Title: GPAT8 Probable glycerol-3-phosphate acyltransferase 8 in Arabidopsis thaliana

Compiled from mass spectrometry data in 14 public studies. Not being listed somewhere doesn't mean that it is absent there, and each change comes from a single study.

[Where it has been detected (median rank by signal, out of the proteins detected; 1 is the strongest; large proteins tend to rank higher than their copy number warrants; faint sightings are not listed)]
* shoot: rank 1500 of 4400 (3 studies, 1400 to 3800)
* leaf epidermis: rank 1800 of 3700 (1 study)
* leaf: rank 1800 of 3200 (2 studies, 1400 to 2100)
* seedling: rank 2400 of 4300 (6 studies, 1900 to 3600)
* leaf epidermis (Arabidopsis thaliana with Fusarium graminearum): rank 2300 of 3600 (1 study)
* whole plant: rank 4100 of 8300 (2 studies, 1700 to 6400)

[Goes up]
* 3-day-old Arabidopsis thaliana seedlings | heterozygous uS10c deletion vs wild type | 2-fold (n=3)

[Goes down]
* Arabidopsis thaliana Col-0 plants | nitrogen starvation vs control with nitrogen | quantified only in control (n=4)
* Arabidopsis thaliana plants | nitrogen starvation vs control with nitrogen, in atg7 knockout | 5.4-fold (n=4)
* Arabidopsis thaliana plants | nitrogen starvation vs control with nitrogen, in atg8 nine-gene mutant | 3-fold (n=4)

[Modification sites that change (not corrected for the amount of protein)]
* K463 ubiquitination (K-ε-GG) (Q5XF03): 10-day-old Arabidopsis thaliana seedlings | dexamethasone (10 µM, 6 h, VND7 induction) vs mock, in VND7-VP16-GR line | 2.6-fold lower (n=4)